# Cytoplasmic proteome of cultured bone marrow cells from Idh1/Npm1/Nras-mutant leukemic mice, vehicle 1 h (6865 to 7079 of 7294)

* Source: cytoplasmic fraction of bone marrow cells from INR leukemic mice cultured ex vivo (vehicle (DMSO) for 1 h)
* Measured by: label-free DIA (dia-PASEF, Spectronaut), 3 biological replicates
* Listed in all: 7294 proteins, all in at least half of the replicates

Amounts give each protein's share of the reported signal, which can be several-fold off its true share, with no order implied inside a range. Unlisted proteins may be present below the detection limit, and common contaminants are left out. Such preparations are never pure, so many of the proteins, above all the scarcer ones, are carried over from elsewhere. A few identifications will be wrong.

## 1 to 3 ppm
* 4-aminobutyrate aminotransferase, mitochondrial (Abat)  known location: mitochondrion
* Phosphatidylserine lipase ABHD16A (Abhd16a)  known location: membrane
* Ankyrin repeat and BTB/POZ domain-containing protein 1 (Abtb1)  known location: cytoplasm
* Acyl-CoA-binding domain-containing protein 5 (Acbd5)  known location: peroxisome
* Disintegrin and metalloproteinase domain-containing protein 8 (Adam8)  known location: membrane
* Type-1 angiotensin II receptor-associated protein (Agtrap)  known location: endoplasmic reticulum and Golgi
* A-kinase anchor protein 12 (Akap12)  known location: cytoplasm and cytoskeleton
* Ankyrin repeat domain-containing protein 9 (Ankrd9)  known location: cytoplasmic vesicle and cytoplasm
* ADP-ribosylation factor 3 (Arf3)  known location: Golgi and cytoplasm
* Rho GTPase-activating protein 35 (Arhgap35)  known location: cytoplasm and cytoskeleton
* AT-rich interactive domain-containing protein 5A (Arid5a)  known location: nucleus
* LisH domain-containing protein ARMC9 (Armc9)  known location: cytoplasm and cytoskeleton
* Aspartyl/asparaginyl beta-hydroxylase (Asph)  known location: endoplasmic reticulum and sarcoplasmic reticulum membrane
* Outer mitochondrial transmembrane helix translocase (Atad1)  known location: mitochondrion and peroxisome
* UDP-GlcNAc:betaGal beta-1,3-N-acetylglucosaminyltransferase 8 (B3gnt8)  known location: Golgi
* Beta-1,4-galactosyltransferase 7 (B4galt7)  known location: Golgi
* Branched-chain alpha-ketoacid dehydrogenase kinase (Bckdk)  known location: mitochondrion
* B-cell CLL/lymphoma 9 protein (Bcl9)  known location: nucleus
* BET1 homolog (Bet1)  known location: endoplasmic reticulum and Golgi
* Basic helix-loop-helix ARNT-like protein 1 (Bmal1)  known location: nucleus and cytoplasm
* BolA-like protein 3 (Bola3)  known location: mitochondrion
* Bromodomain and WD repeat-containing protein 1 (Brwd1)  known location: cytoplasm and nucleus
* BTB/POZ domain-containing protein 8 (Btbd8)  known location: cell projection and axon
* Complement C1q subcomponent subunit C (C1qc)  known location: secreted and cell surface
* C2 domain-containing protein 3 (C2cd3)  known location: cytoplasm and cytoskeleton
* CDK5 and ABL1 enzyme substrate 2 (Cables2)
* Calcium homeostasis modulator protein 2 (Calhm2)  known location: cell membrane
* Calmodulin-regulated spectrin-associated protein 2 (Camsap2)  known location: cytoplasm and cytoskeleton
* Soluble calcium-activated nucleotidase 1 (Cant1)  known location: endoplasmic reticulum and Golgi
* F-actin-uncapping protein LRRC16A (Carmil1)  known location: cytoplasm and cytoskeleton
* Caveolae-associated protein 4 (Cavin4)  known location: cytoplasm and myofibril
* Cyclin-F (Ccnf)  known location: nucleus and cytoplasm
* Centriolar coiled-coil protein of 110 kDa (Ccp110)  known location: cytoplasm and cytoskeleton
* Serine-rich coiled-coil domain-containing protein 2 (Ccser2)  known location: cytoplasm and cytoskeleton
* Centromere protein M (Cenpm)  known location: nucleus and cytoplasm
* Cilia- and flagella-associated protein 97 (Cfap97)
* CASP8 and FADD-like apoptosis regulator (Cflar)
* Chloride channel CLIC-like protein 1 (Clcc1)  known location: endoplasmic reticulum
* C-type lectin domain family 2 member I (Clec2i)  known location: cell membrane
* C-type lectin domain family 4 member A (Clec4a)  known location: cell membrane
* Putative lipid scramblase CLPTM1 (Clptm1)  known location: membrane
* Metal transporter CNNM4 (Cnnm4)  known location: cell membrane
* Collagen alpha-1(XII) chain (Col12a1)  known location: secreted and extracellular space
* Coatomer subunit zeta-2 (Copz2)  known location: cytoplasm and cytosol
* Protein cramped-like (Cramp1)  known location: nucleus
* Macrophage colony-stimulating factor 1 (Csf1)  known location: cell membrane and secreted
* C-X-C chemokine receptor type 4 (Cxcr4)  known location: cell membrane and cell junction
* Dystroglycan 1 (Dag1)  known location: secreted and extracellular space
* Lipoamide acyltransferase component of branched-chain alpha-keto acid dehydrogenase complex, mitochondrial (Dbt)  known location: mitochondrion
* DDB1- and CUL4-associated factor 17 (Dcaf17)  known location: membrane and nucleus
* DEP domain-containing protein 7 (Depdc7)
* Dihydroorotate dehydrogenase (quinone), mitochondrial (Dhodh)  known location: mitochondrion
* DnaJ homolog subfamily B member 12 (Dnajb12)  known location: endoplasmic reticulum and nucleus
* DnaJ homolog subfamily C member 1 (Dnajc1)  known location: endoplasmic reticulum and nucleus
* tRNA-uridine aminocarboxypropyltransferase 1 (Dtwd1)  known location: nucleus
* E3 ubiquitin-protein ligase DZIP3 (Dzip3)  known location: cytoplasm
* Transcription factor E2F1 (E2f1)  known location: nucleus
* EP300-interacting inhibitor of differentiation 1 (Eid1)  known location: nucleus and cytoplasm
* Eukaryotic translation initiation factor 2-alpha kinase 1 (Eif2ak1)  known location: cytoplasm
* ETS domain-containing protein Elk-3 (Elk3)  known location: nucleus
* Endoplasmic reticulum membrane protein complex subunit 7 (Emc7)  known location: endoplasmic reticulum
* Ecto-NOX disulfide-thiol exchanger 2 (Enox2)  known location: cell membrane and secreted
* Ephrin type-A receptor 2 (Epha2)  known location: cell membrane and cell projection
* Endoplasmic reticulum lectin 1 (Erlec1)  known location: endoplasmic reticulum
* E3 ubiquitin-protein ligase FANCL (Fancl)  known location: cytoplasm and nucleus
* Fanconi anemia group M protein homolog (Fancm)  known location: nucleus
* F-box/LRR-repeat protein 6 (Fbxl6)
* Squalene synthase (Fdft1)  known location: endoplasmic reticulum
* Forkhead box protein M1 (Foxm1)  known location: nucleus
* Ribosome-releasing factor 2, mitochondrial (Gfm2)  known location: mitochondrion
* GTPase IMAP family member 8 (Gimap8)  known location: endoplasmic reticulum and Golgi
* Guanine nucleotide-binding protein subunit alpha-12 (Gna12)  known location: cell membrane and lateral cell membrane
* Guanine nucleotide-binding protein G(I)/G(S)/G(O) subunit gamma-T2 (Gngt2)  known location: cell membrane
* N-acetylglucosamine-1-phosphotransferase subunits alpha/beta (Gnptab)  known location: Golgi
* Golgin subfamily A member 1 (Golga1)  known location: Golgi and cytoplasmic vesicle
* Golgi reassembly-stacking protein 1 (Gorasp1)  known location: Golgi
* Histidine--tRNA ligase, mitochondrial (Hars2)  known location: mitochondrion
* Helicase POLQ-like (Helq)  known location: nucleus and chromosome
* H2.0-like homeobox protein (Hlx)  known location: nucleus
* Iron-sulfur cluster assembly factor IBA57, mitochondrial (Iba57)  known location: mitochondrion
* DNA-binding protein inhibitor ID-1 (Id1)  known location: cytoplasm and nucleus
* Immediate early response gene 5 protein (Ier5)  known location: nucleus and cytoplasm
* Interleukin-17 receptor A (Il17ra)  known location: cell membrane
* 2-hydroxyacyl-CoA lyase 2 (Ilvbl)  known location: endoplasmic reticulum
* Integrator complex subunit 15 (Ints15)  known location: nucleus and chromosome
* T-cell immunomodulatory protein (Itfg1)  known location: secreted and membrane
* Protein jagunal homolog 1 (Jagn1)  known location: endoplasmic reticulum
* KATNB1-like protein 1 (Katnbl1)  known location: nucleus and cytoplasm
* Kinesin-like protein KIF17 (Kif17)  known location: cytoplasm and cytoskeleton
* LETM1 domain-containing protein 1 (Letmd1)  known location: mitochondrion and nucleus
* G-protein coupled receptor-associated protein LMBRD2 (Lmbrd2)  known location: cell membrane
* Lipase maturation factor 2 (Lmf2)  known location: endoplasmic reticulum
* Low-density lipoprotein receptor-related protein 8 (Lrp8)  known location: cell membrane and secreted
* Volume-regulated anion channel subunit LRRC8C (Lrrc8c)  known location: cell membrane and endoplasmic reticulum
* Leucine-rich repeat and coiled-coil domain-containing protein 1 (Lrrcc1)  known location: cytoplasm and cytoskeleton
* Membrane-associated guanylate kinase, WW and PDZ domain-containing protein 3 (Magi3)  known location: cell membrane and cell junction
* Mannosyl-oligosaccharide 1,2-alpha-mannosidase IB (Man1a2)  known location: Golgi
* Mitogen-activated protein kinase-binding protein 1 (Mapkbp1)  known location: cytoplasm and nucleus
* MAP/microtubule affinity-regulating kinase 4 (Mark4)  known location: cytoplasm and cytoskeleton
* Matrilin-3 (Matn3)  known location: secreted
* NADP-dependent malic enzyme (Me1)  known location: cytoplasm
* Mediator of RNA polymerase II transcription subunit 19 (Med19)  known location: nucleus
* RNA-binding protein MEX3D (Mex3d)  known location: cytoplasm and nucleus
* Lysosomal dipeptide transporter MFSD1 (Mfsd1)  known location: lysosome
* Melanoma inhibitory activity protein 2 (Mia2)  known location: endoplasmic reticulum
* MICOS complex subunit MIC13 (Micos13)  known location: mitochondrion
* M-phase-specific PLK1-interacting protein (Mplkip)  known location: nucleus and cytoplasm
* MRN complex-interacting protein (Mrnip)  known location: nucleus and nucleoplasm
* Large ribosomal subunit protein mL37 (Mrpl37)  known location: mitochondrion
* Large ribosomal subunit protein mL51 (Mrpl51)  known location: mitochondrion
* Large ribosomal subunit protein bL9m (Mrpl9)  known location: mitochondrion
* Small ribosomal subunit protein mS40 (Mrps18b)  known location: mitochondrion
* Small ribosomal subunit protein mS27 (Mrps27)  known location: cytoplasm and mitochondrion
* Macrophage scavenger receptor types I and II (Msr1)  known location: membrane
* Metallothionein-1 (Mt1)
* Myomesin-3 (Myom3)  known location: cytoplasm and myofibril
* NADH dehydrogenase [ubiquinone] 1 alpha subcomplex subunit 7 (Ndufa7)  known location: mitochondrion
* Arginine-hydroxylase NDUFAF5, mitochondrial (Ndufaf5)  known location: mitochondrion
* Serine/threonine-protein kinase Nek8 (Nek8)  known location: cytoplasm and cytoskeleton
* NF-kappa-B inhibitor-like protein 1 (Nfkbil1)  known location: nucleus
* NAD(P) transhydrogenase, mitochondrial (Nnt)  known location: mitochondrion
* Nocturnin (Noct)  known location: cytoplasm and nucleus
* Nucleotide-binding oligomerization domain-containing protein 1 (Nod1)  known location: cell membrane and apical cell membrane
* Nucleoporin NUP35 (Nup35)  known location: nucleus and nuclear pore complex
* Protein odr-4 homolog (Odr4)  known location: membrane
* Origin recognition complex subunit 1 (Orc1)  known location: nucleus
* Protein OS-9 (Os9)  known location: endoplasmic reticulum
* Oxidoreductase NAD-binding domain-containing protein 1 (Oxnad1)
* PC-esterase domain-containing protein 1B (Pced1b)
* PHD finger protein 21A (Phf21a)  known location: nucleus
* GPI-anchor transamidase (Pigk)  known location: endoplasmic reticulum
* E3 ubiquitin-protein ligase Praja-2 (Pja2)  known location: cytoplasm and cell membrane
* cAMP-dependent protein kinase inhibitor beta (Pkib)
* Plakophilin-4 (Pkp4)  known location: cell junction and desmosome
* Pleckstrin homology domain-containing family G member 2 (Plekhg2)
* Serine/threonine-protein kinase PLK4 (Plk4)  known location: cytoplasm and cytoskeleton
* Prostaglandin G/H synthase 1 (Ptgs1)  known location: microsome membrane and endoplasmic reticulum
* Protein tyrosine phosphatase type IVA 1 (Ptp4a1)  known location: cell membrane and early endosome
* Receptor-type tyrosine-protein phosphatase F (Ptprf)  known location: membrane
* UPF0598 protein C8orf82 homolog (Q8VE95)
* Glutamine and serine-rich protein 1 (Qser1)  known location: chromosome
* Sulfhydryl oxidase 2 (Qsox2)  known location: membrane
* Rab-like protein 2A (Rabl2)
* DNA repair and recombination protein RAD54-like (Rad54l)  known location: nucleus
* Reticulocalbin-3 (Rcn3)  known location: endoplasmic reticulum
* RELT-like protein 1 (Rell1)  known location: cell membrane
* Reticulophagy regulator 1 (Retreg1)  known location: Golgi and endoplasmic reticulum
* RecQ-mediated genome instability protein 1 (Rmi1)  known location: nucleus
* E3 ubiquitin-protein ligase RNF130 (Rnf130)  known location: membrane and cytoplasm
* Ribosomal RNA processing protein 36 homolog (Rrp36)  known location: nucleus and nucleolus
* RWD domain-containing protein 2A (Rwdd2a)
* Diamine acetyltransferase 1 (Sat1)  known location: cytoplasm and cytosol
* Succinate dehydrogenase assembly factor 2, mitochondrial (Sdhaf2)  known location: mitochondrion
* Translocation protein SEC63 homolog (Sec63)  known location: endoplasmic reticulum
* Selenoprotein S (Selenos)  known location: endoplasmic reticulum and cytoplasm
* Septin-8 (Septin8)  known location: cytoplasm and cytoskeleton
* Histone-lysine N-methyltransferase SETD5 (Setd5)  known location: nucleus and chromosome
* E3 ubiquitin-protein ligase SH3RF1 (Sh3rf1)  known location: cytoplasm and perinuclear region
* Natural resistance-associated macrophage protein 1 (Slc11a1)  known location: late endosome membrane and lysosome
* Solute carrier family 23 member 2 (Slc23a2)  known location: cell membrane
* Long-chain fatty acid transport protein 4 (Slc27a4)  known location: endoplasmic reticulum
* Large neutral amino acids transporter small subunit 2 (Slc7a8)  known location: cell membrane and basolateral cell membrane
* Sodium/hydrogen exchanger 6 (Slc9a6)  known location: endosome membrane and recycling endosome membrane
* Protein SLX4IP (Slx4ip)
* Spermine oxidase (Smox)  known location: cytoplasm and nucleus
* snRNA-activating protein complex subunit 3 (Snapc3)  known location: nucleus
* U11/U12 small nuclear ribonucleoprotein 25 kDa protein (Snrnp25)  known location: nucleus
* Sorting nexin-33 (Snx33)  known location: cytoplasm and cytosol
* Kunitz-type protease inhibitor 2 (Spint2)  known location: cell membrane and cytoplasm
* CMP-N-acetylneuraminate-beta-galactosamide-alpha-2,3-sialyltransferase 4 (St3gal4)  known location: Golgi
* Alpha-N-acetyl-neuraminyl-2,3-beta-galactosyl-1,3-N-acetyl-galactosaminide alpha-2,6-sialyltransferase (St6galnac4)  known location: Golgi
* StAR-related lipid transfer protein 9 (Stard9)  known location: cytoplasm and cytoskeleton
* Formylglycine-generating enzyme (Sumf1)  known location: endoplasmic reticulum
* Synaptojanin-2-binding protein (Synj2bp)  known location: mitochondrion and cytoplasm
* Transcriptional adapter 2-alpha (Tada2a)  known location: nucleus and chromosome
* T-cell activation GTPase-activating protein 1 (Tagap1)
* Phosphatidate cytidylyltransferase, mitochondrial (Tamm41)  known location: mitochondrion
* TBC1 domain family member 12 (Tbc1d12)  known location: endosome
* Transforming growth factor beta regulator 1 (Tbrg1)  known location: nucleus
* Thromboxane-A synthase (Tbxas1)  known location: endoplasmic reticulum
* Transcription factor 19-like protein (Tcf19)  known location: nucleus
* Transcription factor 20 (Tcf20)  known location: nucleus
* Terminal nucleotidyltransferase 4A (Tent4a)  known location: cytoplasm and nucleus
* Transducin-like enhancer protein 6 (Tle6)  known location: cytoplasm and nucleus
* Transmembrane protein 14C (Tmem14c)  known location: mitochondrion
* Transmembrane protein 222 (Tmem222)  known location: membrane and cell projection
* Transmembrane protein 59 (Tmem59)  known location: late endosome membrane and lysosome
* Transmembrane protein 9B (Tmem9b)  known location: lysosome and early endosome membrane
* Activated CDC42 kinase 1 (Tnk2)  known location: cell membrane and nucleus
* Mitochondrial import receptor subunit TOM22 homolog (Tomm22)  known location: mitochondrion
* TraB domain-containing protein (Trabd)
* TRAF3-interacting protein 1 (Traf3ip1)  known location: cytoplasm and cytoskeleton
* E3 ubiquitin-protein ligase TRIM63 (Trim63)  known location: cytoplasm and nucleus
* Elongation factor Ts, mitochondrial (Tsfm)  known location: mitochondrion
* Thiosulfate sulfurtransferase (Tst)  known location: mitochondrion
* Thiosulfate sulfurtransferase/rhodanese-like domain-containing protein 3 (Tstd3)
* Ubiquitin-associated domain-containing protein 2 (Ubac2)  known location: endoplasmic reticulum
* Ubiquitin-conjugating enzyme E2 J1 (Ube2j1)  known location: endoplasmic reticulum
* RING finger protein 37 (Ubox5)  known location: nucleus
* Ubiquinol-cytochrome c reductase complex assembly factor 2 (Uqcc2)  known location: mitochondrion
* Valine--tRNA ligase, mitochondrial (Vars2)  known location: mitochondrion
* Zinc finger and BTB domain-containing protein 14 (Zbtb14)  known location: nucleus
* Zinc finger CCCH domain-containing protein 6 (Zc3h6)
* Palmitoyltransferase ZDHHC13 (Zdhhc13)  known location: Golgi and cytoplasmic vesicle membrane
* Palmitoyltransferase ZDHHC21 (Zdhhc21)  known location: Golgi and cell membrane
* Zinc finger protein 90 (Zfp90)  known location: nucleus
* 5'-3' DNA helicase ZGRF1 (Zgrf1)  known location: nucleus
* Zinc fingers and homeoboxes protein 1 (Zhx1)  known location: nucleus
* Zinc finger protein with KRAB and SCAN domains 3 (Zkscan3)  known location: nucleus and cytoplasm
* Zinc finger matrin-type protein 5 (Zmat5)  known location: nucleus
* Zinc finger MYM-type protein 3 (Zmym3)  known location: nucleus
* Zinc finger MYM-type protein 5 (Zmym5)  known location: nucleus
* Zinc finger protein 148 (Znf148)  known location: nucleus
* Zinc finger protein 335 (Znf335)  known location: nucleus
* Zinc finger HIT domain-containing protein 1 (Znhit1)  known location: nucleus